# Pescadillo homolog (ppp1), Schizosaccharomyces pombe [O60164]

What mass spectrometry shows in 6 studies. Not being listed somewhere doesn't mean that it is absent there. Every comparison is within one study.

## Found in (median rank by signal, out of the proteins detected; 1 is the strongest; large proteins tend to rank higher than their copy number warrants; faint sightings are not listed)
* cultured cells; no. 1100 of 2400 (3 studies, 890 to 1600)

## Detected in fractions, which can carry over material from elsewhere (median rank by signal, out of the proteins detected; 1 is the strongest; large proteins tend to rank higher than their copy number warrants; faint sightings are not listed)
* cultured cells, culture medium; no. 300 of 2800 (1 study)

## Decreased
* Schizosaccharomyces pombe whole-cell lysates | phosphate-free medium for 4 h vs before starvation | 1.6x
* Schizosaccharomyces pombe whole-cell lysates | phosphate-free medium for 8 h vs before starvation | 2.3x
* Schizosaccharomyces pombe whole-cell lysates | phosphate-free medium for 12 h vs before starvation | 2.4x
* Schizosaccharomyces pombe whole-cell lysates | phosphate-free medium for 24 h vs before starvation | 2.4x

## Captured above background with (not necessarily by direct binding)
* anti-GFP pull-downs from fission yeast cells | Hap2-GFP pull-down vs untagged control | 6x (n=3)